Mus musculus Has1 (Hyaluronan synthase 1)

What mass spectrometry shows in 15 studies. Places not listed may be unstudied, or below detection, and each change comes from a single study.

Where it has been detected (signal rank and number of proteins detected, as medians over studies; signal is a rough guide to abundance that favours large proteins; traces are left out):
- primary neurons | #360 of 9200 (1 study)
- C2C12 myotubes | #570 of 5400 (2 studies, 220 to 910)
- aorta | #800 of 4000 (2 studies, 640 to 970)
- sciatic nerve | #1400 of 7000 (3 studies, 1300 to 1500)
- kidney glomerulus | #1800 of 8800 (1 study)
- jejunum | #3900 of 7600 (2 studies, 2000 to 5900)

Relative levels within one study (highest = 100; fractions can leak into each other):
- septum 100, tectum 66, frontal cortex 61, striatum 61, down to cerebellum 16

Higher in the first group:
- FOXO inhibitor vs none, both under mTOR inhibitor for 5 days — single pre-implantation mouse embryos — 1.5x (n=4)
- day 3 vs day 0 of reprogramming, CYLD-deficient — mouse embryonic fibroblasts and early iPSC colonies during reprogramming with Yamanaka factors — 5.4x (n=3)

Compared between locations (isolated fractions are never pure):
- brain capillary fraction vs whole brain lysate — Mus musculus — 2.3x lower (n=4)
- cerebellum vs frontal cortex — Mus musculus — 3.8x lower (n=8)